RTK1 – Probable serine/threonine-protein kinase RTK1 in Saccharomyces cerevisiae [Q12100]

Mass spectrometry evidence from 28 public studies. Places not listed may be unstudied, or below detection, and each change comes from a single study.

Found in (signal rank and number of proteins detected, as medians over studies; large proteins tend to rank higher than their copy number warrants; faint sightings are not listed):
  cultured cells; #2000 of 3700 (16 studies, middle half 1500 to 2400)

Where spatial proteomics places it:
  plasma membrane; yeast cells

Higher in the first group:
  tunicamycin (4 h) vs untreated, in wild-type Saccharomyces cerevisiae cells grown in SCD medium: 4.3x (n=4)
  tunicamycin (4 h) vs untreated, in rpn4 deletion cells, in wild-type Saccharomyces cerevisiae cells grown in SCD medium: 3.8x (n=4)
  tryptophan-lacking vs tryptophan-containing medium, both in hydroxyurea, in ymr1∆ inp53∆ mutant Saccharomyces cerevisiae cells: 3.5x (n=3)
  42 °C for 30 min vs 25 °C, Hsf1-depleted Msn2/4-deleted cells, in Saccharomyces cerevisiae anchor-away strain cells: 2.7x (n=3)
  pho81 deletion vs wild type, both under phosphate starvation, in Saccharomyces cerevisiae W303-derived yeast cells: 1.9x (n=3)
  atg13 pho81 double deletion vs wild type, both under phosphate starvation, in Saccharomyces cerevisiae W303-derived yeast cells: 1.7x (n=3)
  ethanol vs glucose as carbon source, wild type, in Saccharomyces cerevisiae cells: 2.1x (n=4)

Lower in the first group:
  nitrogen limitation (C/N 30) vs carbon limitation, in Saccharomyces cerevisiae chemostat cultures at dilution rate 0.2 per hour: 1.5x (n=2)
  nitrogen limitation (C/N 50) vs carbon limitation, in Saccharomyces cerevisiae chemostat cultures at dilution rate 0.2 per hour: 1.6x (n=2)
  2 h recovery vs YPE growth, wild type, in Saccharomyces cerevisiae cells: 1.7x (n=3)
  rrp6 deletion vs wild type, both naive, in Saccharomyces cerevisiae BY4741 rrp6 deletion cells vs Saccharomyces cerevisiae BY4741 wild-type cells: 1.9x (n=4)
  atg13 deletion vs wild type, both under nitrogen starvation, in Saccharomyces cerevisiae W303-derived yeast cells: 1.7x (n=3)
  atg13 pho81 double deletion vs wild type, both under nitrogen starvation, in Saccharomyces cerevisiae W303-derived yeast cells: 1.6x (n=3)

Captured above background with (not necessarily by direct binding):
  HA-PUB1 WT pull-down vs background control pull-down, in anti-HA pull-downs from Saccharomyces cerevisiae cell lysates: 3.3x (n=5)

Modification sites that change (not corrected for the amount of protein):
  S104 phosphorylation (Q12100): starvation vs exponential growth, in Saccharomyces cerevisiae BY4741 cells: 1.8x lower (n=2)
  S11 phosphorylation (Q12100): rapamycin for 1 h vs untreated, in npr1 deletion cells, in Saccharomyces cerevisiae cells grown in synthetic dextrose complete medium: 1.9x lower (n=3)
  S11 phosphorylation (Q12100): nitrogen starvation vs exponential growth, wild type, in Saccharomyces cerevisiae wild-type cells grown in synthetic dextrose complete medium: 7.2x lower (n=6)
  S116 phosphorylation (Q12100): 8 days of starvation vs exponential growth, both untreated, in Saccharomyces cerevisiae cells grown in SD medium: quantified only in day 8 untreated (n=3)
  S14 phosphorylation (Q12100): 8 days of starvation vs exponential growth, both untreated, in Saccharomyces cerevisiae cells grown in SD medium: quantified only in day 8 untreated (n=3)
  S164 phosphorylation (Q12100): nitrogen starvation vs exponential growth, wild type, in Saccharomyces cerevisiae wild-type cells grown in synthetic dextrose complete medium: 2.6x higher (n=6)
  S17 phosphorylation (Q12100): rapamycin for 1 h vs untreated, in npr1 deletion cells, in Saccharomyces cerevisiae cells grown in synthetic dextrose complete medium: 1.8x higher (n=3)
  S174 phosphorylation (Q12100): nitrogen starvation vs exponential growth, wild type, in Saccharomyces cerevisiae wild-type cells grown in synthetic dextrose complete medium: 1.6x lower (n=6)
  S182 phosphorylation (Q12100): nitrogen starvation vs exponential growth, wild type, in Saccharomyces cerevisiae wild-type cells grown in synthetic dextrose complete medium: 1.6x lower (n=6)
  S345 phosphorylation (Q12100): 8 days of starvation vs exponential growth, both untreated, in Saccharomyces cerevisiae cells grown in SD medium: quantified only in day 8 untreated (n=3)
  S81 phosphorylation (Q12100): heat shock vs exponential growth, both untreated, in Saccharomyces cerevisiae cells grown in SD medium: 2.4x lower (n=3)